Sushi domain-containing protein (EGK_01828) in Macaca mulatta

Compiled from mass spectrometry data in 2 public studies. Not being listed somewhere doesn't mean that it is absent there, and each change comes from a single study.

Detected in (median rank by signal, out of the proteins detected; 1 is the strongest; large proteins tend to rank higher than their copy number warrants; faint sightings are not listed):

liver	#2200 of 4900 (1 study)
femoral vein	#1800 of 3300 (1 study)
aortic arch	#2600 of 4800 (1 study)
carotid artery	#3000 of 4500 (1 study)
spleen	#4300 of 6400 (1 study)

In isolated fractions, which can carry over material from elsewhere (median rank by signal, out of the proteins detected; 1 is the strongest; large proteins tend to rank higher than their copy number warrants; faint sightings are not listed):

blood plasma, depleted of abundant proteins	#88 of 300 (1 study)

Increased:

aortic arch of female rhesus macaques | elderly (23-27 years) vs juvenile (3 years) | 5.9× (n=4)
aortic arch of female rhesus macaques | elderly (23-27 years) vs young adult (7-8 years) | 3.4× (n=4)